== Protein content of untreated Elp3-knockout mouse immortalised bone marrow-derived macrophages [1-269 of 4859] ==

ELP3 is the catalytic subunit of the Elongator complex. Elongator modifies uridine at the wobble position 34 of certain tRNAs, for example forming mcm5s2U, which helps ribosomes decode some codons efficiently. Elp3 was disrupted with CRISPR in Cas9-expressing immortalised mouse bone marrow-derived macrophages, and a single-cell knockout clone was selected. The cells were grown without stimulation and lysed whole.

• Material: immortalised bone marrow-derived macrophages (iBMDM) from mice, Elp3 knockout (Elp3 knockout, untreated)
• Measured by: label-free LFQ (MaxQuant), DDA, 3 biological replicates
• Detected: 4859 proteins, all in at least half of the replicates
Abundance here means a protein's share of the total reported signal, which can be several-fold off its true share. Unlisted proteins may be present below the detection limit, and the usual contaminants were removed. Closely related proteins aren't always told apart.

rank	symbol	description	amount (%)	found in
1	S100a4	Protein S100-A4	1.5	3/3
2	Hist1h2af/H2ac15/H2ac25/…	Histone H2A type 1-F	1.1	3/3
3	Actb/Actg1	Actin, cytoplasmic 1	0.86	3/3
4	Pkm	Pyruvate kinase PKM	0.85	3/3
5	H2bc7/H2bc3/Hist1h2bp/…	Histone H2B type 1-F/J/L	0.73	3/3
6	Hsp90ab1	Heat shock protein HSP 90-beta	0.59	3/3
7	Hnrnpa3	Heterogeneous nuclear ribonucleoprotein A3	0.56	3/3
8	Gapdh	Glyceraldehyde-3-phosphate dehydrogenase	0.53	3/3
9	Hnrnpa2b1	Heterogeneous nuclear ribonucleoproteins A2/B1	0.52	3/3
10	Aldoa	Fructose-bisphosphate aldolase A	0.5	3/3
11	Atp5f1a	ATP synthase F(1) complex subunit alpha, mitochondrial	0.49	3/3
12	Tubb4b	Tubulin beta-4B chain	0.46	3/3
13	Coro1a	Coronin-1A	0.46	3/3
14	Hspa8	Heat shock cognate 71 kDa protein	0.43	3/3
15	Txn	Thioredoxin	0.42	3/3
16	H4c1	Histone H4	0.39	3/3
17	H2az2/H2az1	Histone H2A.V	0.39	3/3
18	Eif5a/Eif5a2	Eukaryotic translation initiation factor 5A-1	0.39	3/3
19	Lgals3	Galectin-3	0.36	3/3
20	Rpl26	Large ribosomal subunit protein uL24	0.36	3/3
21	Hnrnpa1	Heterogeneous nuclear ribonucleoprotein A1	0.35	3/3
22	Rps4x	Small ribosomal subunit protein eS4	0.35	3/3
23	Hsp90aa1	Heat shock protein HSP 90-alpha	0.34	3/3
24	H2bc4/H2bc9/H2bc14/…	Histone H2B type 1-C/E/G	0.33	3/3
25	Shmt2	Serine hydroxymethyltransferase, mitochondrial	0.33	3/3
26	Rpl15	Large ribosomal subunit protein eL15	0.32	3/3
27	Actc1/Acta1/Acta2/…	Actin, alpha cardiac muscle 1	0.32	3/3
28	Hmgb1	High mobility group protein B1	0.31	3/3
29	Tubb5	Tubulin beta-5 chain	0.3	3/3
30	Serbp1	SERPINE1 mRNA-binding protein 1	0.29	3/3
31	Lmna	Prelamin-A/C	0.29	3/3
32	Eef1a1	Elongation factor 1-alpha 1	0.29	3/3
33	Tpt1	Translationally-controlled tumor protein	0.27	3/3
34	Pgk1	Phosphoglycerate kinase 1	0.27	3/3
35	Mdh2	Malate dehydrogenase, mitochondrial	0.27	3/3
36	Rpl10/Rpl10l	Large ribosomal subunit protein uL16	0.27	3/3
37	Hmgb2	High mobility group protein B2	0.26	3/3
38	Npm1	Nucleophosmin	0.26	3/3
39	G3bp1	Ras GTPase-activating protein-binding protein 1	0.26	3/3
40	Ctsb	Cathepsin B	0.25	3/3
41	Pfn1	Profilin-1	0.25	3/3
42	Grn	Progranulin	0.24	3/3
43	Nme2	Nucleoside diphosphate kinase B	0.24	3/3
44	Rps15a	Small ribosomal subunit protein uS8	0.24	3/3
45	Rps5	Small ribosomal subunit protein uS7	0.24	3/3
46	Rps29	Small ribosomal subunit protein uS14	0.23	3/3
47	Hsp90b1	Endoplasmin	0.23	3/3
48	Hnrnpu	Heterogeneous nuclear ribonucleoprotein U	0.23	3/3
49	Phb1	Prohibitin 1	0.23	3/3
50	Rpl7	Large ribosomal subunit protein uL30	0.23	3/3
51	Rps27a/Ubc/Ubb	Ubiquitin-ribosomal protein eS31 fusion protein	0.22	3/3
52	Eno1	Alpha-enolase	0.22	3/3
53	Prdx1	Peroxiredoxin-1	0.21	3/3
54	Ran	GTP-binding nuclear protein Ran	0.21	3/3
55	Atp5f1d	ATP synthase F(1) complex subunit delta, mitochondrial	0.21	3/3
56	Rps19	Small ribosomal subunit protein eS19	0.21	3/3
57	Arpc4	Actin-related protein 2/3 complex subunit 4	0.2	3/3
58	Hnrnpa0	Heterogeneous nuclear ribonucleoprotein A0	0.2	3/3
59	Sfpq	Splicing factor, proline- and glutamine-rich	0.2	3/3
60	Atp5f1b	ATP synthase F(1) complex catalytic subunit beta, mitochondrial	0.2	3/3
61	Tuba1b	Tubulin alpha-1B chain	0.2	3/3
62	Rpl19	Large ribosomal subunit protein eL19	0.2	3/3
63	Ywhag	14-3-3 protein gamma	0.2	3/3
64	Lgmn	Legumain	0.19	3/3
65	Ptma	Prothymosin alpha	0.19	3/3
66	Calr	Calreticulin	0.19	3/3
67	Cap1	Adenylyl cyclase-associated protein 1	0.19	3/3
68	Slc25a5	ADP/ATP translocase 2	0.19	3/3
69	Set	Protein SET	0.19	3/3
70	Vapa	Vesicle-associated membrane protein-associated protein A	0.19	3/3
71	Hint1	Adenosine 5'-monophosphoramidase HINT1	0.18	3/3
72	Ldha	L-lactate dehydrogenase A chain	0.18	3/3
73	Capg	Macrophage-capping protein	0.18	3/3
74	Psap	Prosaposin	0.18	3/3
75	Ybx1	Y-box-binding protein 1	0.18	3/3
76	Sod1	Superoxide dismutase [Cu-Zn]	0.18	3/3
77	Ppia	Peptidyl-prolyl cis-trans isomerase A	0.18	3/3
78	Tufm	Elongation factor Tu, mitochondrial	0.18	3/3
79	Hnrnpk	Heterogeneous nuclear ribonucleoprotein K	0.18	3/3
80	Eef1g	Elongation factor 1-gamma	0.18	3/3
81	Mif	Macrophage migration inhibitory factor	0.18	3/3
82	Rps9	Small ribosomal subunit protein uS4	0.18	3/3
83	Pdia4	Protein disulfide-isomerase A4	0.18	3/3
84	Trim28	Transcription intermediary factor 1-beta	0.18	3/3
85	Rps15	Small ribosomal subunit protein uS19	0.18	3/3
86	Got2	Aspartate aminotransferase, mitochondrial	0.18	3/3
87	Hspd1	60 kDa heat shock protein, mitochondrial	0.17	3/3
88	Vim	Vimentin	0.17	3/3
89	Rps7	Small ribosomal subunit protein eS7	0.17	3/3
90	Rps12	Small ribosomal subunit protein eS12	0.17	3/3
91	Cox6a1	Cytochrome c oxidase subunit 6A1, mitochondrial	0.17	3/3
92	Ptges3	Prostaglandin E synthase 3	0.17	3/3
93	Lgals1	Galectin-1	0.17	3/3
94	Snrpg	Small nuclear ribonucleoprotein G	0.17	3/3
95	Srsf2	Serine/arginine-rich splicing factor 2	0.17	3/3
96	Rpl22l1	Ribosomal protein eL22-like 1	0.17	3/3
97	H3c2	Histone H3.2	0.17	3/3
98	Tmpo	Lamina-associated polypeptide 2, isoforms beta/delta/epsilon/gamma	0.17	3/3
99	Eef2	Elongation factor 2	0.17	3/3
100	Rbbp7	Histone-binding protein RBBP7	0.16	3/3
101	Ddx5	Probable ATP-dependent RNA helicase DDX5	0.16	3/3
102	Pdia3	Protein disulfide-isomerase A3	0.16	3/3
103	Thrap3	Thyroid hormone receptor-associated protein 3	0.16	3/3
104	Rpl5	Large ribosomal subunit protein uL18	0.16	3/3
105	Rpl7a	Large ribosomal subunit protein eL8	0.16	3/3
106	Edf1	Endothelial differentiation-related factor 1	0.16	3/3
107	Anxa2	Annexin A2	0.16	3/3
108	Hnrnpf	Heterogeneous nuclear ribonucleoprotein F	0.16	3/3
109	Cse1l	Exportin-2	0.15	3/3
110	Psma3	Proteasome subunit alpha type-3	0.15	3/3
111	Ranbp1	Ran-specific GTPase-activating protein	0.15	3/3
112	Rps18	Small ribosomal subunit protein uS13	0.15	3/3
113	Mybbp1a	Myb-binding protein 1A	0.15	3/3
114	Ddx21	Nucleolar RNA helicase 2	0.15	3/3
115	Rbm3	RNA-binding protein 3	0.15	3/3
116	Itga6	Integrin alpha-6	0.15	3/3
117	Glrx3	Glutaredoxin-3	0.15	3/3
118	Cct3	T-complex protein 1 subunit gamma	0.15	3/3
119	Ppp2r1a	Serine/threonine-protein phosphatase 2A 65 kDa regulatory subunit A alpha isoform	0.15	3/3
120	Tpi1	Triosephosphate isomerase	0.15	3/3
121	Sh3bgrl3	SH3 domain-binding glutamic acid-rich-like protein 3	0.15	3/3
122	Rpl27	Large ribosomal subunit protein eL27	0.14	3/3
123	Actn4	Alpha-actinin-4	0.14	3/3
124	Arpc2	Actin-related protein 2/3 complex subunit 2	0.14	3/3
125	Ddx3x/D1Pas1	ATP-dependent RNA helicase DDX3X	0.14	3/3
126	Cox5a	Cytochrome c oxidase subunit 5A, mitochondrial	0.14	3/3
127	Rps20	Small ribosomal subunit protein uS10	0.14	3/3
128	Cdc42	Cell division control protein 42 homolog	0.14	3/3
129	Hnrnpab	Heterogeneous nuclear ribonucleoprotein A/B	0.14	3/3
130	P4hb	Protein disulfide-isomerase	0.14	3/3
131	Rps17	Small ribosomal subunit protein eS17	0.14	3/3
132	Kpnb1	Importin subunit beta-1	0.14	3/3
133	Pgam1	Phosphoglycerate mutase 1	0.14	3/3
134	Rpl12	Large ribosomal subunit protein uL11	0.14	3/3
135	Fau	Ubiquitin-like FUBI-ribosomal protein eS30 fusion protein	0.14	3/3
136	Actr3	Actin-related protein 3	0.14	3/3
137	Rplp2	Large ribosomal subunit protein P2	0.14	3/3
138	Mtpn	Myotrophin	0.14	3/3
139	Pa2g4	Proliferation-associated protein 2G4	0.13	3/3
140	Atic	Bifunctional purine biosynthesis protein ATIC	0.13	3/3
141	Tpm3	Tropomyosin alpha-3 chain	0.13	3/3
142	Cyb5r3	NADH-cytochrome b5 reductase 3	0.13	3/3
143	Rsl1d1	Ribosomal L1 domain-containing protein 1	0.13	3/3
144	Rps26	Small ribosomal subunit protein eS26	0.13	3/3
145	Gpi	Glucose-6-phosphate isomerase	0.13	3/3
146	Nme1	Nucleoside diphosphate kinase A	0.13	3/3
147	Rps10	Small ribosomal subunit protein eS10	0.13	3/3
148	Rpl37a	Large ribosomal subunit protein eL43	0.13	3/3
149	Phgdh	D-3-phosphoglycerate dehydrogenase	0.13	3/3
150	Ptbp1	Polypyrimidine tract-binding protein 1	0.13	3/3
151	Srsf7	Serine/arginine-rich splicing factor 7	0.13	3/3
152	Psmd7	26S proteasome non-ATPase regulatory subunit 7	0.13	3/3
153	Rpl3	Large ribosomal subunit protein uL3	0.13	3/3
154	Myl6	Myosin light polypeptide 6	0.13	3/3
155	Cfl1	Cofilin-1	0.13	3/3
156	Manf	Mesencephalic astrocyte-derived neurotrophic factor	0.13	3/3
157	Ncl	Nucleolin	0.13	3/3
158	Rpl11	Large ribosomal subunit protein uL5	0.12	3/3
159	Banf1	Barrier-to-autointegration factor	0.12	3/3
160	Atp6v1a	V-type proton ATPase catalytic subunit A	0.12	3/3
161	Clic4	Chloride intracellular channel protein 4	0.12	3/3
162	Esd	S-formylglutathione hydrolase	0.12	3/3
163	Anxa1	Annexin A1	0.12	3/3
164	Rpl4	Large ribosomal subunit protein uL4	0.12	3/3
165	Hcls1	Hematopoietic lineage cell-specific protein	0.12	3/3
166	Msn	Moesin	0.12	3/3
167	Tkt	Transketolase	0.12	3/3
168	Nudc	Nuclear migration protein nudC	0.12	3/3
169	Sod2	Superoxide dismutase [Mn], mitochondrial	0.12	3/3
170	Mtx2	Metaxin-2	0.12	3/3
171	Rac1/Rac3	Ras-related C3 botulinum toxin substrate 1	0.12	3/3
172	Fbl	rRNA 2'-O-methyltransferase fibrillarin	0.12	3/3
173	Rac2	Ras-related C3 botulinum toxin substrate 2	0.12	3/3
174	Fkbp2	Peptidyl-prolyl cis-trans isomerase FKBP2	0.12	3/3
175	Hspa5	Endoplasmic reticulum chaperone BiP	0.12	3/3
176	Cox7b	Cytochrome c oxidase subunit 7B, mitochondrial	0.12	2/3
177	Lcp1	Plastin-2	0.12	3/3
178	Fam162a	Protein FAM162A	0.11	3/3
179	Cstb	Cystatin-B	0.11	3/3
180	Tcp1	T-complex protein 1 subunit alpha	0.11	3/3
181	Hnrnph1	Heterogeneous nuclear ribonucleoprotein H	0.11	3/3
182	Ddx47	Probable ATP-dependent RNA helicase DDX47	0.11	3/3
183	Cycs	Cytochrome c, somatic	0.11	3/3
184	Rpl23a	Large ribosomal subunit protein uL23	0.11	3/3
185	Fasn	Fatty acid synthase	0.11	3/3
186	Gsn	Gelsolin	0.11	3/3
187	Rack1	Small ribosomal subunit protein RACK1	0.11	3/3
188	Psma1	Proteasome subunit alpha type-1	0.11	3/3
189	Rtn4	Reticulon-4	0.11	3/3
190	Gpam	Glycerol-3-phosphate acyltransferase 1, mitochondrial	0.1	3/3
191	Phf5a	PHD finger-like domain-containing protein 5A	0.1	3/3
192	Ctsd	Cathepsin D	0.1	3/3
193	St13	Hsc70-interacting protein	0.1	3/3
194	Fth1	Ferritin heavy chain	0.1	3/3
195	Rpl17	Large ribosomal subunit protein uL22	0.1	3/3
196	Dld	Dihydrolipoyl dehydrogenase, mitochondrial	0.1	3/3
197	Bclaf1	Bcl-2-associated transcription factor 1	0.1	3/3
198	Actn1	Alpha-actinin-1	0.1	3/3
199	Hspe1	10 kDa heat shock protein, mitochondrial	0.099	3/3
200	Cd68	Macrosialin	0.098	3/3
201	Lmnb1	Lamin-B1	0.097	3/3
202	Slc3a2	Amino acid transporter heavy chain SLC3A2	0.097	3/3
203	Alyref	THO complex subunit 4	0.097	3/3
204	Elavl1	ELAV-like protein 1	0.096	3/3
205	Arl8b	ADP-ribosylation factor-like protein 8B	0.095	3/3
206	Nono	Non-POU domain-containing octamer-binding protein	0.095	3/3
207	Arpc1b	Actin-related protein 2/3 complex subunit 1B	0.095	3/3
208	Rpsa	Small ribosomal subunit protein uS2	0.093	3/3
209	Srsf1	Serine/arginine-rich splicing factor 1	0.093	3/3
210	Cct2	T-complex protein 1 subunit beta	0.093	3/3
211	Iqgap1	Ras GTPase-activating-like protein IQGAP1	0.092	3/3
212	Atp5pd	ATP synthase peripheral stalk subunit d, mitochondrial	0.091	3/3
213	Actr2	Actin-related protein 2	0.091	3/3
214	S100a10	Protein S100-A10	0.09	3/3
215	Gnb2/Gnb4	Guanine nucleotide-binding protein G(I)/G(S)/G(T) subunit beta-2	0.09	3/3
216	Eif6	Eukaryotic translation initiation factor 6	0.09	3/3
217	Slc16a3	Monocarboxylate transporter 4	0.09	3/3
218	Hnrnpm	Heterogeneous nuclear ribonucleoprotein M	0.09	3/3
219	Canx	Calnexin	0.09	3/3
220	Snrnp70	U1 small nuclear ribonucleoprotein 70 kDa	0.089	3/3
221	Rbm14	RNA-binding protein 14	0.089	3/3
222	Rbm8a	RNA-binding protein 8A	0.088	3/3
223	Lrp1	Prolow-density lipoprotein receptor-related protein 1	0.088	3/3
224	Impdh2	Inosine-5'-monophosphate dehydrogenase 2	0.088	3/3
225	Cyb5a	Cytochrome b5	0.087	3/3
226	Pabpc1	Polyadenylate-binding protein 1	0.086	3/3
227	Rpl8	Large ribosomal subunit protein uL2	0.086	3/3
228	Ctsa	Lysosomal protective protein	0.086	3/3
229	Cct6a	T-complex protein 1 subunit zeta	0.086	3/3
230	Eif3i	Eukaryotic translation initiation factor 3 subunit I	0.085	3/3
231	Rpl31	Large ribosomal subunit protein eL31	0.085	3/3
232	Dars1	Aspartate--tRNA ligase, cytoplasmic	0.085	3/3
233	Srsf3	Serine/arginine-rich splicing factor 3	0.084	3/3
234	Cs	Citrate synthase, mitochondrial	0.084	3/3
235	Rps14	Small ribosomal subunit protein uS11	0.083	3/3
236	Dab2	Disabled homolog 2	0.083	3/3
237	Rpl36a	Large ribosomal subunit protein eL42	0.083	3/3
238	Hnrnpl	Heterogeneous nuclear ribonucleoprotein L	0.082	3/3
239	Srsf5	Serine/arginine-rich splicing factor 5	0.082	3/3
240	Hspa9	Stress-70 protein, mitochondrial	0.082	3/3
241	Lamtor5	Ragulator complex protein LAMTOR5	0.082	3/3
242	Plec	Plectin	0.082	3/3
243	Ptprc	Receptor-type tyrosine-protein phosphatase C	0.081	3/3
244	Fus	RNA-binding protein FUS	0.081	3/3
245	Rpl18a	Large ribosomal subunit protein eL20	0.081	3/3
246	Rps23	Small ribosomal subunit protein uS12	0.081	3/3
247	Dpysl2	Dihydropyrimidinase-related protein 2	0.081	3/3
248	Ptpn6	Tyrosine-protein phosphatase non-receptor type 6	0.08	3/3
249	Ppp2ca	Serine/threonine-protein phosphatase 2A catalytic subunit alpha isoform	0.08	3/3
250	Dhx9	ATP-dependent RNA helicase A	0.079	3/3
251	Fkbp3	Peptidyl-prolyl cis-trans isomerase FKBP3	0.079	3/3
252	Lrpap1	Alpha-2-macroglobulin receptor-associated protein	0.078	3/3
253	Cnbp	CCHC-type zinc finger nucleic acid binding protein	0.078	3/3
254	Rpl13a	Large ribosomal subunit protein uL13	0.078	3/3
255	Idh3a	Isocitrate dehydrogenase [NAD] subunit alpha, mitochondrial	0.078	3/3
256	Rpl27a	Large ribosomal subunit protein uL15	0.078	3/3
257	Hypk	Huntingtin-interacting protein K	0.078	3/3
258	Cnpy2	Protein canopy homolog 2	0.077	3/3
259	Prdx2	Peroxiredoxin-2	0.077	3/3
260	Psmc4	26S proteasome regulatory subunit 6B	0.077	3/3
261	Sf1	Splicing factor 1	0.077	3/3
262	Anxa5	Annexin A5	0.077	3/3
263	Rbbp4	Histone-binding protein RBBP4	0.077	3/3
264	Ak2	Adenylate kinase 2, mitochondrial	0.076	3/3
265	Prdx6	Peroxiredoxin-6	0.076	3/3
266	Eif3a	Eukaryotic translation initiation factor 3 subunit A	0.076	3/3
267	Prdx4	Peroxiredoxin-4	0.076	3/3
268	Smpdl3b	Acid sphingomyelinase-like phosphodiesterase 3b	0.076	3/3
269	Gspt1	Eukaryotic peptide chain release factor GTP-binding subunit ERF3A	0.076	3/3

Histones, glycolytic enzymes, chaperones and ribosomal proteins lead the list, together with myeloid proteins such as coronin-1A and galectin-3. The lysosomal proteins cathepsin B and progranulin also rank high. These cells come from one knockout clone, so some features may reflect that clone rather than the loss of ELP3 alone.